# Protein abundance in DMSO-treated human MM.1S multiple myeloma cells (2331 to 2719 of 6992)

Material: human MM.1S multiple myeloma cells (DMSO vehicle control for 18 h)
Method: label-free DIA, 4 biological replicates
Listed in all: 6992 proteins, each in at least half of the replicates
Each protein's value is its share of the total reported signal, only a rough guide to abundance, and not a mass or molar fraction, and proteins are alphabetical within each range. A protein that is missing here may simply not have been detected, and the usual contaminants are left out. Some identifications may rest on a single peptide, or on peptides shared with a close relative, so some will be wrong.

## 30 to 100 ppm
AACS
AAK1
AARS2
ACAD8
ACADSB
ACTG1
ACTR10
ACYP1
ADD3
ADPGK
AIDA
AK6
AKAP9
AKT2
ALDH6A1
ALDOA
ANKRD10
ANKRD17/ANKHD1
APEH
APOBEC3B
ARF6
ARHGEF6
ARHGEF7
ARMT1
ATG5
ATL3
ATP6V1C1
AUH
BAG5
BARGIN/SH3BP1
BAZ1B
BCL10
BCL7A/BCL7C/BCL7B
BLOC1S1
BLOC1S2
BLTP3A
BMS1
BUB1B
C11orf68
C12orf57
C19orf53
C2CD5
C2orf49
C9orf78
CAB39L
CACTIN
CAMK1D
CARS1
CASP7
CBLL1
CC2D1A
CCDC22
CCDC25
CCDC6
CD9
CDC34/UBE2R2
CFAP20
CHAF1A
CHAF1B
CHAMP1
CHCHD1
CHRAC1
CLASP1
CLYBL
CMC2
CMTR1
CNOT10
CNOT11
CNOT7
COMMD6
COPG2
CPSF3
CPSF4
CPT2
CREG1
CTNNA2/CTNNA1
CTSO
CUL4A
CUTC
CYLD
CYTIP
DDAH2
DDX20
DDX50
DDX54
DDX59
DHX36
DIMT1
DLG1
DNAJC10
DNTTIP2
DOCK10
DUS3L
EEF2K
EEFSEC
EIF3CL
EIF4E2
EIPR1
EMC2
EMC9
EML3
EPN1
ERC1
ERI1
ESF1
ESYT1
EXOC3
EXOC4
EXOSC5
FANCI
FDX1
FGD3
FHIT
FNBP4
FOXRED1
FRG1
GALK2
GAPDHS
GEMIN4
GEMIN6
GGA2
GGA3
GGACT
GIT1
GLE1
GLMN
GMFB
GNAS
GNB1/GNB2
GNB1L
GNL2
GNPDA2
GOPC
GOSR1
GPD1L
GRK6
GSK3A/GSK3B
GSN
GTF3C4
HAX1
HCFC2
HDHD5
HEBP2
HECTD3
HEXIM1
HIKESHI
HIRIP3
HMGCS1
HMGN4
HNRNPLL
HP1BP3
HSF1
HTATSF1
IDI1
IKBKG
INPPL1
IPO11
IRF2
IRF2BPL
JSRP1
KIAA1755
KPNA3
LAGE3
LAMTOR2
LANCL2
LARP4
LEO1
LHPP
LRRC40
LSR
LXN
LYRM2
LZIC
LZTFL1
MAP1S
MAP2K3
MAP2K7
MCL1
MCM3AP
MDN1
MDP1
MEA1
MECR
MED16
MED25/PTOV1
MED29
MED8
MEMO1
METTL16
MINPP1
MMTAG2
MOB4
MPG
MPHOSPH10
MRPL18
MRPL2
MRPL22
MRPL43
MRPS14
MRPS15
MRPS16
MRPS2
MRPS25
MRPS26
MRPS31
MTCL2
MTHFS
MTPAP
MTX2
MYO1C
MZT2B
NAGLU
NAP1L1
NAPRT
NCBP3
NDUFA9
NDUFB11
NEK9
NELFCD
NFATC2
NFATC2IP
NHLRC2
NIP7
NIPSNAP2
NNT
NOL11
NOLC1
NOM1
NOMO1/NOMO2/NOMO3
NOP14
NOS1AP
NOSIP
NOXO1
NTMT1
NUCB1
NUCB2
NUDT16
NUP160
OCIAD1
OGFOD1
ORC2
OSBPL11
PAK1IP1
PAXX
PCYOX1
PGGT1B
PGRMC2
PHKA1
PHKB
PI4KA
PIP4K2A/PIP4K2B
PIR
PKM
PLCG1
POFUT1
POGZ
POLA1
POLR1E
POLR2G
POLR2J
POLR3F
POMP
PPAN
PPME1
PPP1R8
PPP2R1B
PPP4R3B
PRIM2
PRKAA1
PRKACB
PRMT3
PRRC2B
PSMB5
PTPN11
PTPN23
PUM3
RAB21
RAB5A
RAB5B
RAC3/RAC1
RASSF4
RBBP5
RBM27
RBM33
RBM42
RBM47
RENBP
REXO2
RFC3
RHOG
RIOX2
RMDN1
RNF113A
RPRD1A
RSRC1
RWDD1
S100A10
SAAL1
SARS2
SBDS
SCRN2
SCYL2
SEC24B
SEC61B
SH3KBP1
SIK3
SIN3A
SLC25A4/SLC25A6
SLC35E1
SLFN13
SLU7
SMAD5
SMAP1
SMS
SNX18
SNX27
SNX29
SPAG7
SPAG9
SPCS3
SRR
SSU72
STAG1
STAM
STARD5
STK38
STK38L
STK39
STX17
SYNRG
TARS2
TATDN1
TBC1D10B
TBC1D22A
TBCE
TBRG4
TERF2
TFDP1
TFIP11
THOC5
THUMPD3
THYN1
TIGAR
TIMM50
TJAP1
TMEM245
TMF1
TNPO3
TOE1
TOMM20
TOMM22
TOMM70
TP53BP1
TRAPPC4
TRIAP1
TRIM4
TRIM56
TRMT1
TRMT61B
TSC22D4
TUBGCP2
UAP1
UBE2B
UBE3C
UBE4A
UHRF1
UQCRB
USP47
USP8
UTP25
VPS33A
VPS37B
VPS72
WAC
WDR70
WDR74
WDR75
WTAP
XPO4
XRCC4
YJU2
YKT6
ZBTB8OS
ZC3H8
ZFAND6
ZNF326
ZNF830
ZNG1C/ZNG1A/ZNG1E/…
ZNHIT2